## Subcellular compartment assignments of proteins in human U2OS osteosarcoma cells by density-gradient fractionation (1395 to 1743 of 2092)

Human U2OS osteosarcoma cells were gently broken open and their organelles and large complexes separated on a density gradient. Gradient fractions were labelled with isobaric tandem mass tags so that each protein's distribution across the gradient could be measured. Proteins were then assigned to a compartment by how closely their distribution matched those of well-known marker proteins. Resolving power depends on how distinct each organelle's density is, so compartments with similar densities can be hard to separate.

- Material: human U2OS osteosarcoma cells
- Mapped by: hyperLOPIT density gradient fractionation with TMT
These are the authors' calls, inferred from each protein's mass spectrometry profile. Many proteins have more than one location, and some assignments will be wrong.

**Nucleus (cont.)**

| gene | description | note |
| --- | --- | --- |
| NOP16 | Nucleolar protein 16 |  |
| NOP2 | 28S rRNA (cytosine(4447)-C(5))-methyltransferase |  |
| NOP53 | Ribosome biogenesis protein NOP53 |  |
| NOP56 | Nucleolar protein 56 |  |
| NOP58 | Nucleolar protein 58 |  |
| NOP9 | Nucleolar protein 9 |  |
| NOSIP | Nitric oxide synthase-interacting protein |  |
| NOVA2 | RNA-binding protein Nova-2 |  |
| NPLOC4 | Nuclear protein localization protein 4 homolog |  |
| NR2C2 | Nuclear receptor subfamily 2 group C member 2 |  |
| NR3C1 | Glucocorticoid receptor |  |
| NRF1 | Nuclear respiratory factor 1 |  |
| NSA2 | Ribosome biogenesis protein NSA2 homolog |  |
| NSRP1 | Nuclear speckle splicing regulatory protein 1 |  |
| NSUN5 | 28S rRNA (cytosine-C(5))-methyltransferase |  |
| NUDT16L1 | Tudor-interacting repair regulator protein |  |
| NUDT21 | Cleavage and polyadenylation specificity factor subunit 5 |  |
| NUF2 | Kinetochore protein Nuf2 |  |
| NUP107 | Nuclear pore complex protein Nup107 |  |
| NUP133 | Nuclear pore complex protein Nup133 |  |
| NUP153 | Nuclear pore complex protein Nup153 |  |
| NUP155 | Nuclear pore complex protein Nup155 |  |
| NUP205 | Nuclear pore complex protein Nup205 |  |
| NUP37 | Nucleoporin Nup37 |  |
| NUP43 | Nucleoporin Nup43 |  |
| NUP54 | Nucleoporin p54 |  |
| NUP58 | Nucleoporin p58/p45 |  |
| NUP85 | Nuclear pore complex protein Nup85 |  |
| NUP93 | Nuclear pore complex protein Nup93 |  |
| NUP98 | Nuclear pore complex protein Nup98-Nup96 |  |
| NXF1 | Nuclear RNA export factor 1 |  |
| OASL | 2'-5'-oligoadenylate synthase-like protein |  |
| OGT | UDP-N-acetylglucosamine--peptide N-acetylglucosaminyltransferase 110 kDa subunit |  |
| PAK1IP1 | p21-activated protein kinase-interacting protein 1 |  |
| PAPOLG | Poly(A) polymerase gamma |  |
| PARN | Poly(A)-specific ribonuclease PARN |  |
| PARP12 | Protein mono-ADP-ribosyltransferase PARP12 |  |
| PAXBP1 | PAX3- and PAX7-binding protein 1 |  |
| PCF11 | Pre-mRNA cleavage complex 2 protein Pcf11 |  |
| PCID2 | PCI domain-containing protein 2 |  |
| PCLAF | PCNA-associated factor |  |
| PDCD11 | Protein RRP5 homolog |  |
| PDCD7 | Programmed cell death protein 7 |  |
| PELP1 | Proline-, glutamic acid- and leucine-rich protein 1 |  |
| PES1 | Pescadillo homolog |  |
| PHF5A | PHD finger-like domain-containing protein 5A |  |
| PHRF1 | PHD and RING finger domain-containing protein 1 |  |
| PLEC | Plectin | UniProt's location: cytoplasm and cytoskeleton |
| PNN | Pinin |  |
| PNO1 | RNA-binding protein PNO1 |  |
| POGZ | Pogo transposable element with ZNF domain |  |
| POLD3 | DNA polymerase delta subunit 3 |  |
| POLDIP3 | Polymerase delta-interacting protein 3 |  |
| POLE | DNA polymerase epsilon catalytic subunit A |  |
| POLR1A | DNA-directed RNA polymerase I subunit RPA1 |  |
| POLR1B | DNA-directed RNA polymerase I subunit RPA2 |  |
| POLR1C | DNA-directed RNA polymerases I and III subunit RPAC1 |  |
| POLR1E | DNA-directed RNA polymerase I subunit RPA49 |  |
| POLR1G | DNA-directed RNA polymerase I subunit RPA34 |  |
| POLR2A | DNA-directed RNA polymerase II subunit RPB1 |  |
| POLR2B | DNA-directed RNA polymerase II subunit RPB2 |  |
| POLR2C | DNA-directed RNA polymerase II subunit RPB3 |  |
| POLR2E | DNA-directed RNA polymerases I, II, and III subunit RPABC1 |  |
| POLR2G | DNA-directed RNA polymerase II subunit RPB7 |  |
| POLR2H | DNA-directed RNA polymerases I, II, and III subunit RPABC3 |  |
| POLR2L | DNA-directed RNA polymerases I, II, and III subunit RPABC5 |  |
| POLR3A | DNA-directed RNA polymerase III subunit RPC1 |  |
| POP1 | Ribonucleases P/MRP protein subunit POP1 |  |
| PPAN | Suppressor of SWI4 1 homolog |  |
| PPHLN1 | Periphilin-1 |  |
| PPIE | Peptidyl-prolyl cis-trans isomerase E |  |
| PPIG | Peptidyl-prolyl cis-trans isomerase G |  |
| PPIL1 | Peptidyl-prolyl cis-trans isomerase-like 1 |  |
| PPIL2 | RING-type E3 ubiquitin-protein ligase PPIL2 |  |
| PPIL4 | Peptidyl-prolyl cis-trans isomerase-like 4 |  |
| PPP1CB | Serine/threonine-protein phosphatase PP1-beta catalytic subunit |  |
| PPP1R10 | Serine/threonine-protein phosphatase 1 regulatory subunit 10 |  |
| PPP1R13L | RelA-associated inhibitor |  |
| PPP1R8 | Nuclear inhibitor of protein phosphatase 1 |  |
| PPP1R9B | Neurabin-2 |  |
| PPWD1 | Peptidylprolyl isomerase domain and WD repeat-containing protein 1 |  |
| PQBP1 | Polyglutamine-binding protein 1 |  |
| PRCC | Proline-rich protein PRCC |  |
| PRDX1 | Peroxiredoxin-1 | UniProt's location: cytoplasm and melanosome |
| PRP4K | Serine/threonine-protein kinase PRP4 homolog |  |
| PRPF19 | Pre-mRNA-processing factor 19 |  |
| PRPF3 | U4/U6 small nuclear ribonucleoprotein Prp3 |  |
| PRPF31 | U4/U6 small nuclear ribonucleoprotein Prp31 |  |
| PRPF38B | Pre-mRNA-splicing factor 38B |  |
| PRPF4 | U4/U6 small nuclear ribonucleoprotein Prp4 |  |
| PRPF40A | Pre-mRNA-processing factor 40 homolog A |  |
| PRPF40B | Pre-mRNA-processing factor 40 homolog B |  |
| PRPF6 | Pre-mRNA-processing factor 6 |  |
| PRPF8 | Pre-mRNA-processing-splicing factor 8 |  |
| PSIP1 | PC4 and SFRS1-interacting protein |  |
| PSPC1 | Paraspeckle component 1 |  |
| PTBP2 | Polypyrimidine tract-binding protein 2 |  |
| PUM3 | Pumilio homolog 3 |  |
| PURA | Transcriptional activator protein Pur-alpha |  |
| PWP1 | Periodic tryptophan protein 1 homolog |  |
| PWP2 | Periodic tryptophan protein 2 homolog |  |
| RAD17 | Cell cycle checkpoint protein RAD17 |  |
| RAE1 | mRNA export factor RAE1 |  |
| RANGAP1 | Ran GTPase-activating protein 1 |  |
| RAVER1 | Ribonucleoprotein PTB-binding 1 |  |
| RAVER2 | Ribonucleoprotein PTB-binding 2 |  |
| RBBP6 | E3 ubiquitin-protein ligase RBBP6 |  |
| RBFOX2 | RNA binding protein fox-1 homolog 2 |  |
| RBM10 | RNA-binding protein 10 |  |
| RBM12B | RNA-binding protein 12B |  |
| RBM14 | RNA-binding protein 14 |  |
| RBM15 | RNA-binding protein 15 |  |
| RBM15B | Putative RNA-binding protein 15B |  |
| RBM17 | Splicing factor 45 |  |
| RBM19 | Probable RNA-binding protein 19 |  |
| RBM22 | Pre-mRNA-splicing factor RBM22 |  |
| RBM25 | RNA-binding protein 25 |  |
| RBM26 | RNA-binding protein 26 |  |
| RBM27 | RNA-binding protein 27 |  |
| RBM28 | RNA-binding protein 28 |  |
| RBM3 | RNA-binding protein 3 |  |
| RBM33 | RNA-binding protein 33 |  |
| RBM34 | RNA-binding protein 34 |  |
| RBM39 | RNA-binding protein 39 |  |
| RBM4 | RNA-binding protein 4 |  |
| RBM4B | RNA-binding protein 4B |  |
| RBM5 | RNA-binding protein 5 |  |
| RBM6 | RNA-binding protein 6 |  |
| RBMS1 | RNA-binding motif, single-stranded-interacting protein 1 |  |
| RBMX | RNA-binding motif protein, X chromosome |  |
| RBMXL1 | RNA binding motif protein, X-linked-like-1 |  |
| RCL1 | RNA 3'-terminal phosphate cyclase-like protein |  |
| RCOR1 | REST corepressor 1 |  |
| RCOR3 | REST corepressor 3 |  |
| REST | RE1-silencing transcription factor |  |
| REXO4 | RNA exonuclease 4 |  |
| RFX1 | MHC class II regulatory factor RFX1 |  |
| RING1 | E3 ubiquitin-protein ligase RING1 |  |
| RIOX1 | Ribosomal oxygenase 1 |  |
| RNF20 | E3 ubiquitin-protein ligase BRE1A |  |
| RNF40 | E3 ubiquitin-protein ligase BRE1B |  |
| RNPS1 | RNA-binding protein with serine-rich domain 1 |  |
| RPF1 | Ribosome production factor 1 |  |
| RPF2 | Ribosome production factor 2 homolog |  |
| RPL7L1 | Ribosomal protein uL30-like |  |
| RPP30 | Ribonuclease P protein subunit p30 |  |
| RPP40 | Ribonuclease P protein subunit p40 |  |
| RPRD1B | Regulation of nuclear pre-mRNA domain-containing protein 1B |  |
| RPRD2 | Regulation of nuclear pre-mRNA domain-containing protein 2 |  |
| RRP1 | Ribosomal RNA processing protein 1 homolog A |  |
| RRP12 | RRP12-like protein |  |
| RRP15 | RRP15-like protein |  |
| RRP1B | Ribosomal RNA processing protein 1 homolog B |  |
| RRP36 | Ribosomal RNA processing protein 36 homolog |  |
| RRP7A | Ribosomal RNA-processing protein 7 homolog A |  |
| RRP8 | Ribosomal RNA-processing protein 8 |  |
| RRP9 | U3 small nucleolar RNA-interacting protein 2 |  |
| RRS1 | Ribosome biogenesis regulatory protein homolog |  |
| RSBN1 | Lysine-specific demethylase 9 |  |
| RSBN1L | Lysine-specific demethylase RSBN1L |  |
| RSF1 | Remodeling and spacing factor 1 |  |
| RSL1D1 | Ribosomal L1 domain-containing protein 1 |  |
| RSRC2 | Arginine/serine-rich coiled-coil protein 2 |  |
| RTF2 | Replication termination factor 2 |  |
| RUNX1 | Runt-related transcription factor 1 |  |
| RUVBL1 | RuvB-like 1 |  |
| RUVBL2 | RuvB-like 2 |  |
| S100A13 | Protein S100-A13 | UniProt's location: cytoplasm and secreted |
| S100A16 | Protein S100-A16 |  |
| SAC3D1 | SAC3 domain-containing protein 1 | UniProt's location: cytoplasm and cytoskeleton |
| SAFB | Scaffold attachment factor B1 |  |
| SAFB2 | Scaffold attachment factor B2 |  |
| SAP130 | Histone deacetylase complex subunit SAP130 |  |
| SAP18 | Histone deacetylase complex subunit SAP18 |  |
| SAP30 | Histone deacetylase complex subunit SAP30 |  |
| SAP30BP | SAP30-binding protein |  |
| SARNP | SAP domain-containing ribonucleoprotein |  |
| SART1 | U4/U6.U5 tri-snRNP-associated protein 1 |  |
| SBNO1 | Protein strawberry notch homolog 1 |  |
| SCAF1 | Splicing factor, arginine/serine-rich 19 |  |
| SCAF11 | Protein SCAF11 |  |
| SCAF4 | SR-related and CTD-associated factor 4 |  |
| SCAF8 | SR-related and CTD-associated factor 8 |  |
| SCYL1 | N-terminal kinase-like protein |  |
| SDAD1 | Protein SDA1 homolog |  |
| SEC13 | Protein SEC13 homolog |  |
| SEH1L | Nucleoporin SEH1 |  |
| SENP1 | Sentrin-specific protease 1 |  |
| SENP3 | Sentrin-specific protease 3 |  |
| SEPHS1 | Selenide, water dikinase 1 |  |
| SERF2 | Small EDRK-rich factor 2 |  |
| SETD1A | Histone-lysine N-methyltransferase SETD1A |  |
| SETD3 | Actin-histidine N-methyltransferase |  |
| SF3A1 | Splicing factor 3A subunit 1 |  |
| SF3A2 | Splicing factor 3A subunit 2 |  |
| SF3A3 | Splicing factor 3A subunit 3 |  |
| SF3B1 | Splicing factor 3B subunit 1 |  |
| SF3B2 | Splicing factor 3B subunit 2 |  |
| SF3B3 | Splicing factor 3B subunit 3 |  |
| SF3B6 | Splicing factor 3B subunit 6 |  |
| SFPQ | Splicing factor, proline- and glutamine-rich |  |
| SFSWAP | Splicing factor, suppressor of white-apricot homolog |  |
| SH3BP1 | SH3 domain-binding protein 1 |  |
| SH3KBP1 | SH3 domain-containing kinase-binding protein 1 | UniProt's location: cytoplasm and cytoskeleton |
| SIN3A | Paired amphipathic helix protein Sin3a |  |
| SLTM | SAFB-like transcription modulator |  |
| SLU7 | Pre-mRNA-splicing factor SLU7 |  |
| SMAD3 | Mothers against decapentaplegic homolog 3 |  |
| SMAD4 | Mothers against decapentaplegic homolog 4 |  |
| SMAP1 | Stromal membrane-associated protein 1 | UniProt's location: cell membrane |
| SMARCB1 | SWI/SNF-related matrix-associated actin-dependent regulator of chromatin subfamily B member 1 |  |
| SMARCC1 | SWI/SNF complex subunit SMARCC1 |  |
| SMARCD2 | SWI/SNF-related matrix-associated actin-dependent regulator of chromatin subfamily D member 2 |  |
| SMARCE1 | SWI/SNF-related matrix-associated actin-dependent regulator of chromatin subfamily E member 1 |  |
| SMG6 | Telomerase-binding protein EST1A |  |
| SMN1 | Survival motor neuron protein |  |
| SMNDC1 | Survival of motor neuron-related-splicing factor 30 |  |
| SMU1 | WD40 repeat-containing protein SMU1 |  |
| SNIP1 | Smad nuclear-interacting protein 1 |  |
| SNRNP200 | U5 small nuclear ribonucleoprotein 200 kDa helicase |  |
| SNRNP40 | U5 small nuclear ribonucleoprotein 40 kDa protein |  |
| SNRNP70 | U1 small nuclear ribonucleoprotein 70 kDa |  |
| SNRPA | U1 small nuclear ribonucleoprotein A |  |
| SNRPA1 | U2 small nuclear ribonucleoprotein A' |  |
| SNRPB | Small nuclear ribonucleoprotein-associated proteins B and B' |  |
| SNRPB2 | U2 small nuclear ribonucleoprotein B'' |  |
| SNRPD1 | Small nuclear ribonucleoprotein Sm D1 |  |
| SNRPD2 | Small nuclear ribonucleoprotein Sm D2 |  |
| SNRPD3 | Small nuclear ribonucleoprotein Sm D3 |  |
| SNRPE | Small nuclear ribonucleoprotein E |  |
| SNRPG | Small nuclear ribonucleoprotein G |  |
| SNU13 | NHP2-like protein 1 |  |
| SNW1 | SNW domain-containing protein 1 |  |
| SNX8 | Sorting nexin-8 | UniProt's location: early endosome membrane |
| SON | Protein SON |  |
| SP3 | Transcription factor Sp3 |  |
| SPAG5 | Sperm-associated antigen 5 |  |
| SPC24 | Kinetochore protein Spc24 |  |
| SPC25 | Kinetochore protein Spc25 |  |
| SPIN1 | Spindlin-1 |  |
| SPIN2A | Spindlin-2A |  |
| SPOUT1 | 28S rRNA (uridine-N(3))-methyltransferase |  |
| SREK1 | Splicing regulatory glutamine/lysine-rich protein 1 |  |
| SRFBP1 | Serum response factor-binding protein 1 | UniProt's location: cytoplasm and perinuclear region |
| SRP14 | Signal recognition particle 14 kDa protein | UniProt's location: cytoplasm |
| SRP9 | Signal recognition particle 9 kDa protein | UniProt's location: cytoplasm |
| SRRM1 | Serine/arginine repetitive matrix protein 1 |  |
| SRRM2 | Serine/arginine repetitive matrix protein 2 |  |
| SRSF11 | Serine/arginine-rich splicing factor 11 |  |
| SRSF3 | Serine/arginine-rich splicing factor 3 |  |
| SRSF7 | Serine/arginine-rich splicing factor 7 |  |
| SRSF9 | Serine/arginine-rich splicing factor 9 |  |
| SS18 | Protein SSXT |  |
| STAT3 | Signal transducer and activator of transcription 3 |  |
| STEEP1 | STING ER exit protein |  |
| SUDS3 | Sin3 histone deacetylase corepressor complex component SDS3 |  |
| SUGP1 | SURP and G-patch domain-containing protein 1 |  |
| SUGP2 | SURP and G-patch domain-containing protein 2 |  |
| SUMO1 | Small ubiquitin-related modifier 1 |  |
| SUPT5H | Transcription elongation factor SPT5 |  |
| SUPT6H | Transcription elongation factor SPT6 |  |
| SURF6 | Surfeit locus protein 6 |  |
| SYF2 | Pre-mRNA-splicing factor SYF2 |  |
| SYMPK | Symplekin |  |
| TAF10 | Transcription initiation factor TFIID subunit 10 |  |
| TAF15 | TATA-binding protein-associated factor 2N |  |
| TAF6L | TAF6-like RNA polymerase II p300/CBP-associated factor-associated factor 65 kDa subunit 6L |  |
| TAF8 | Transcription initiation factor TFIID subunit 8 |  |
| TARDBP | TAR DNA-binding protein 43 |  |
| TBL1XR1 | F-box-like/WD repeat-containing protein TBL1XR1 |  |
| TBL3 | Transducin beta-like protein 3 |  |
| TBP | TATA-box-binding protein |  |
| TCEA1 | Transcription elongation factor A protein 1 |  |
| TCERG1 | Transcription elongation regulator 1 |  |
| TCF12 | Transcription factor 12 |  |
| TCOF1 | Treacle protein |  |
| TENT4B | Terminal nucleotidyltransferase 4B |  |
| TERF2IP | Telomeric repeat-binding factor 2-interacting protein 1 |  |
| TEX10 | Testis-expressed protein 10 |  |
| TFIP11 | Tuftelin-interacting protein 11 |  |
| TGIF2LX | Homeobox protein TGIF2LX |  |
| THOC1 | THO complex subunit 1 |  |
| THOC3 | THO complex subunit 3 |  |
| THOC7 | THO complex subunit 7 |  |
| THRAP3 | Thyroid hormone receptor-associated protein 3 |  |
| TIAL1 | Nucleolysin TIAR |  |
| TLK1 | Serine/threonine-protein kinase tousled-like 1 |  |
| TMA16 | Translation machinery-associated protein 16 |  |
| TNKS1BP1 | 182 kDa tankyrase-1-binding protein |  |
| TOE1 | Target of EGR1 protein 1 |  |
| TONSL | Tonsoku-like protein |  |
| TOX4 | TOX high mobility group box family member 4 |  |
| TP53BP1 | TP53-binding protein 1 |  |
| TPR | Nucleoprotein TPR |  |
| TRA2B | Transformer-2 protein homolog beta |  |
| TRIM27 | Zinc finger protein RFP |  |
| TRIM28 | Transcription intermediary factor 1-beta |  |
| TRIM33 | E3 ubiquitin-protein ligase TRIM33 |  |
| TRIM38 | E3 ubiquitin-protein ligase TRIM38 | UniProt's location: cytoplasm |
| TRIP4 | Activating signal cointegrator 1 |  |
| TRIR | Telomerase RNA component interacting RNase |  |
| TRMT1L | tRNA (guanine(27)-N(2))-dimethyltransferase |  |
| TRPS1 | Zinc finger transcription factor Trps1 |  |
| TSPYL5 | Testis-specific Y-encoded-like protein 5 |  |
| TSR1 | Pre-rRNA-processing protein TSR1 homolog |  |
| U2AF1 | Splicing factor U2AF 35 kDa subunit |  |
| U2AF2 | Splicing factor U2AF 65 kDa subunit |  |
| UBE2I | SUMO-conjugating enzyme UBC9 |  |
| UBL5 | Ubiquitin-like protein 5 |  |
| UCHL5 | Ubiquitin carboxyl-terminal hydrolase isozyme L5 |  |
| UFD1 | Ubiquitin recognition factor in ER-associated degradation protein 1 |  |
| UHRF1 | E3 ubiquitin-protein ligase UHRF1 |  |
| UPF1 | Regulator of nonsense transcripts 1 |  |
| UPF2 | Regulator of nonsense transcripts 2 | UniProt's location: cytoplasm and perinuclear region |
| UPP1 | Uridine phosphorylase 1 |  |
| URB1 | Nucleolar pre-ribosomal-associated protein 1 |  |
| URB2 | Unhealthy ribosome biogenesis protein 2 homolog |  |
| USP36 | Ubiquitin carboxyl-terminal hydrolase 36 |  |
| USP39 | Ubiquitin carboxyl-terminal hydrolase 39 |  |
| USP42 | Ubiquitin carboxyl-terminal hydrolase 42 |  |
| USP48 | Ubiquitin carboxyl-terminal hydrolase 48 |  |
| UTP11 | Probable U3 small nucleolar RNA-associated protein 11 |  |
| UTP14A | U3 small nucleolar RNA-associated protein 14 homolog A |  |
| UTP15 | U3 small nucleolar RNA-associated protein 15 homolog |  |
| UTP18 | U3 small nucleolar RNA-associated protein 18 homolog |  |
| UTP20 | Small subunit processome component 20 homolog |  |
| UTP23 | rRNA-processing protein UTP23 homolog |  |
| UTP3 | Something about silencing protein 10 |  |
| UTP4 | U3 small nucleolar RNA-associated protein 4 homolog |  |
| UTP6 | U3 small nucleolar RNA-associated protein 6 homolog |  |
| VIM | Vimentin |  |
| WAPL | Wings apart-like protein homolog |  |
| WBP11 | WW domain-binding protein 11 |  |
| WDHD1 | WD repeat and HMG-box DNA-binding protein 1 |  |
| WDR12 | Ribosome biogenesis protein WDR12 |  |
| WDR18 | WD repeat-containing protein 18 |  |
| WDR3 | WD repeat-containing protein 3 |  |
| WDR33 | pre-mRNA 3' end processing protein WDR33 |  |
| WDR36 | WD repeat-containing protein 36 |  |
| WDR43 | WD repeat-containing protein 43 |  |
| WDR46 | WD repeat-containing protein 46 |  |
| WDR6 | tRNA (34-2'-O)-methyltransferase regulator WDR6 | UniProt's location: cytoplasm |
| WDR70 | WD repeat-containing protein 70 |  |
| WDR74 | WD repeat-containing protein 74 |  |
| WDR75 | WD repeat-containing protein 75 |  |
| WDR82 | WD repeat-containing protein 82 |  |
| WDR89 | WD repeat-containing protein 89 |  |
| WTAP | Pre-mRNA-splicing regulator WTAP |  |
| XAB2 | Pre-mRNA-splicing factor SYF1 |  |